# Chlorocebus sabaeus KIF3B, Kinesin-like protein [A0A0D9RJL7]

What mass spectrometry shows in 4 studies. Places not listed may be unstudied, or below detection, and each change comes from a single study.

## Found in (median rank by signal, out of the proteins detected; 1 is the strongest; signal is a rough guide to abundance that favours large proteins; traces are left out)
  Vero E6 cells (Chlorocebus sabaeus with Severe acute respiratory syndrome coronavirus 2)	rank 2100 of 4400 (3 studies, 1000 to 3700)
  COS-7 cells	rank 3000 of 7900 (1 study)
  Vero E6 cells	rank 2800 of 5100 (2 studies, 1600 to 4000)